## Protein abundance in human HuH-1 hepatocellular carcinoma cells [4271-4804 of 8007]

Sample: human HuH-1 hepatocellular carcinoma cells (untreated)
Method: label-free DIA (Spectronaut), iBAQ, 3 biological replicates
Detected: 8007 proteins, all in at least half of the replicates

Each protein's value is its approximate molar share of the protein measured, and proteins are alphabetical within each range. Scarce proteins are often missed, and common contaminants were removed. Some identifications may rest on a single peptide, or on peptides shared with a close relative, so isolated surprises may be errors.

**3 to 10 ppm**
AASS; ABCB8; ABCC3; ABHD16A; ABHD4; ABHD6; ACSF3; ACSM2B; ACTR5; ACY3; ADAM9; ADGRL2; ADO; AGO2; AKAP12.
AKR1D1; ALCAM; ALG9; ALKBH3; ALKBH4; ANAPC1; ANAPC5; ANK3; ANKRD52; AP4S1; APTX; ARFGEF1; ARFGEF2; ARHGEF7; ARID3A.
ARMC8; ARPIN; ARRB1; ASCC1; ATAD2; ATF1; ATG13; ATG9A; ATL1; ATP2C1; ATPAF2; B4GALT1; BAG1; BAG5; BAZ2A.
BBS1; BCL2L2; BCL7C; BET1L; BHLHA15; BICD2; BLOC1S2; BOLA1; BORCS6; BRK1; BRMS1; BSDC1; BTAF1; C10orf67; C11orf52.
C17orf75; C3; C5orf24; C6orf120; CAMK2G; CARMIL1; CASP4; CBL; CBLL1; CCL20; CCNT1; CD276; CD47; CDC42SE1; CDCA7.
CEBPG; CENATAC; CEP131; CEP170; CEP43; CFAP298; CFDP1; CHD1; CHPT1; CHTF8; CISD3; CKM; CLDN1; CLGN; CLU.
CMC4; CMTM4; CMTM6; COG2; COG3; COG4; COG6; COMMD4; COQ3; CP; CPQ; CRIP2; CRTC2; CSNK1G3; CSTF2T.
CTCF; CTDSP1; CWC25; CYP24A1; DAPK3; DAXX; DCAF11; DDX3Y; DENND1A; DERPC; DHTKD1; DHX35; DICER1; DLGAP4; DNAJA4.
DNAJC21; DNASE2; DNLZ; DSG2; DST; DTNA; DTX3L; EBAG9; ECD; EEFSEC; EEPD1; EFL1; EHD2; EHHADH; EIF1B.
EIF5A2; ELL2; ELOA; EMC10; EML2; ENDOD1; ENO3; EP400; EPCAM; EPHA2; EPHX2; EPM2AIP1; ERCC2; ERCC3; ERG28.
EXOC6; FAM177A1; FAM20B; FAM241B; FAM3A; FAM50B; FANCI; FAR1; FBXL12; FBXO9; FIBP; FKBP1B; FLCN; FMO1; FNBP4.
FNDC3A; FNDC3B; FOXK2; FRA10AC1; FTH1; FTSJ1; FYCO1; GALNT10; GAN; GATB; GCAT; GDAP2; GDF15; GGA1; GGA2.
GGCX; GIT1; GLT8D1; GLUD2; GNB1L; GON7; GPAA1; GPATCH11; GPN3; GRB14; GRN; GTF2A2; GTF2E1; GTF2H3; GTPBP1.
GUF1; H6PD; HIKESHI; HMGCR; HOOK1; HOOK3; HPS6; HSD17B7; HSDL1; HSF1; HTATSF1; IGF2; IL6ST; INCENP; INPP1.
INPPL1; INTS1; ISG20; ISG20L2; ITGA1; ITGB5; ITSN2; JTB; KANK2; KBTBD12; KCMF1; KHDRBS3; KIF15; KIF23; KMT2E.
KNOP1; KPNA5; KYAT1; LAMC1; LDLR; LGALS8; LNPEP; LPCAT2; LRCH3; LYRM2; LYSMD2; LZTFL1; MACF1; MACROH2A2; MAFF.
MALSU1; MAN1B1; MAN2C1; MAP1S; MAP2K7; MAP3K11; MAP7D1; MAP7D3; MAPK1IP1L; MAPK8; MAPKAPK3; MAX; MCL1; MDN1; MECP2.
MED1; MED17; MED4; METTL2A; MICAL1; MID1; MINPP1; MIS12; MITD1; MLH1; MLST8; MORC2; MPHOSPH8; MPP2; MRTFB.
MT-ND3; MTA1; MTFR1L; MTG1; MTG2; MTMR1; MTMR2; MUC13; MVB12A; MYO15B; MYO1D; NAA40; NADSYN1; NAF1; NAT1.
NAXD; NBAS; NCDN; NDOR1; NEK9; NES; NFKB1; NFKBIA; NFKBIB; NFYB; NKAP; NKIRAS2; NKTR; NOA1; NOL4L.
NOM1; NOPCHAP1; NPC1; NR3C1; NRP1; NSRP1; NTHL1; NUDCD3; NUDT8; NUF2; NUP210; NUP42; OAS1; OPTN; ORC1.
ORM1; OS9; OSBPL2; OSGIN1; OTUD4; PALM2AKAP2; PALS1; PANK4; PARP4; PCBP3; PCID2; PCM1; PDPK1; PET100; PFKFB3.
PHC2; PHIP; PHKB; PHKG2; PIGU; PIK3R4; PIP4P1; PKIB; PLEKHA1; PLLP; PLOD2; POLB; POLR1F; POLR3F; POMP.
PPCDC; PPFIA1; PPFIBP1; PPFIBP2; PPP1R18; PPP2CA; PPP2R5A; PRC1; PREPL; PRKRIP1; PRODH2; PRORP; PRPF39; PRPH; PTCD1.
PTDSS2; PTS; PUM2; PYGO2; RAB11FIP5; RAB33B; RAB6C; RAB8B; RABGAP1; RAC3; RAD51; RAI1; RARS2; RASSF7; RBKS.
RBM15B; RBM6; RBMX2; RDH14; REPIN1; RFT1; RHPN2; RIOK1; RIPK2; RNF25; RPL26L1; RPP14; RPS6KA4; RPS6KB1; RRAGC.
RRM2B; SAC3D1; SCAF11; SCAF4; SCFD2; SDE2; SDHAF3; SDHD; SEC14L1; SEC16B; SELENOH; SELENOS; SETD7; SGF29; SGTB.
SH2D4A; SIRT5; SLAIN2; SLC12A7; SLC18B1; SLC25A16; SLC26A6; SLC29A1; SLC33A1; SLC35E1; SLC39A7; SLC44A1; SLC7A1; SLFN5; SMAD3.
SMAD4; SMARCAD1; SMG8; SMTN; SNIP1; SNTA1; SNX18; SNX24; SNX33; SNX8; SORBS3; SP100; SPAG1; SPG21; SPG7.
SPPL2C; SPRYD7; SPTBN2; SRSF4; ST3GAL4; STAM2; STK10; STK17A; STK25; STK32C; STRIP1; STX17; STX3; STX6; SUDS3.
SULT1E1; SUN2; SUOX; SVIP; SYNRG; TAF12; TAF5; TAF6L; TAMM41; TAP1; TAX1BP1; TBC1D22A; TBL1X; TBPL1; TDRD7.
TDRP; TELO2; TENT4B; TFCP2; TFPI; THG1L; TIMMDC1; TLE1; TLK1; TMED1; TMED8; TMEM120A; TMEM14C; TMEM177; TMEM192.
TMEM65; TMEM68; TMF1; TOM1L2; TOR1A; TOX3; TP53BP2; TPM2; TPRN; TRABD; TRAF2; TRAPPC12; TRAPPC8; TRIM21; TRIM27.
TRIM32; TRMU; TSPAN3; TSPYL1; TSR2; TUBGCP3; TUBGCP4; UACA; UBE2B; UBL7; UBR7; UCKL1; UPRT; URGCP; USH1C.
USP13; USP19; UXS1; VAC14; VIRMA; VPS11; VRK3; WAC; WASF1; WDR13; WDR45; WDR45B; WDR6; WFS1; WIPI2.
XPC; XPO7; YIPF1; ZC3H7B; ZMAT2; ZMIZ2; ZNF148; ZNF281; ZNF439.